# fmo-5 (Flavin-containing monooxygenase) in Caenorhabditis elegans [G5ED43]

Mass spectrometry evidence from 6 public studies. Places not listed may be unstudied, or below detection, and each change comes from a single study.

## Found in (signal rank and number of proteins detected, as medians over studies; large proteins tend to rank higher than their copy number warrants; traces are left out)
• whole animal | rank 2900 of 5200 (2 studies, 2800 to 2900)
• young adult | rank 3000 of 5200 (2 studies, 2300 to 3600)

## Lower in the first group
• whole L1 larvae of Caenorhabditis elegans (wild type N2) | UV-B (60 mJ/cm2, 6 h) vs mock treatment | 2-fold (n=5)
• whole L1 larvae of Caenorhabditis elegans lin-52(n771) mutants | UV-B (60 mJ/cm2, 6 h) vs mock treatment | 1.9-fold (n=5)
• insoluble protein aggregates from Caenorhabditis elegans | day 6 vs day 0, wild type | 9.9-fold (n=3)